# itgb4 (Integrin beta), Danio rerio [F1RA51]

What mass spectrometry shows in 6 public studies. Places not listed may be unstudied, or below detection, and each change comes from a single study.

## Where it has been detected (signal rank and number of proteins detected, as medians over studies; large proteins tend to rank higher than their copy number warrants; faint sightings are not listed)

- sperm; #700 of 4700 (1 study)
- larval trunk; #1200 of 5700 (1 study)
- ventricle; #1400 of 5000 (1 study)
- eye; #1000 of 2700 (1 study)
- larva; #1900 of 6000 (1 study)
- atrium; #2000 of 5300 (1 study)
- embryo; #2500 of 7700 (1 study)